Title: Sphingomyelin species in human T-47D breast cancer cells after 7 days of giredestrant plus palbociclib versus DMSO

T-47D is an estrogen receptor-positive human breast cancer cell line. These cells were exposed for 7 days to 1 nM giredestrant, an oral selective estrogen receptor degrader, together with 200 nM palbociclib, a CDK4/6 inhibitor that arrests the cell cycle in G1. The comparison is with cells given the DMSO vehicle. Sphingomyelins were quantified by direct-infusion shotgun lipidomics with differential ion mobility, and are named by the N-acyl chain on a sphingosine backbone.

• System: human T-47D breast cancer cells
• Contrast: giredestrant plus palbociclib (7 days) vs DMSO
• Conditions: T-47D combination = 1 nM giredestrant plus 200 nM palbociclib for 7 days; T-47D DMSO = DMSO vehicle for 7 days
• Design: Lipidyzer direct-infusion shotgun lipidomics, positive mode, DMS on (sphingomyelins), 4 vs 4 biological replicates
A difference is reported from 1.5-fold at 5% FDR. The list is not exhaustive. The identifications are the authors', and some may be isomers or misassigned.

Of 12 compounds tested, 1 was higher and 1 lower in “T-47D combination” than in “T-47D DMSO”.

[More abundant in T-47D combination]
• SM 18:1;O2/22:1 | 1.6-fold, 4/4 agree

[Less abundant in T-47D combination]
• SM 18:1;O2/26:1 | 1.6-fold, 4/4 agree

The 22:1 species rose and the 26:1 species fell, by similar amounts.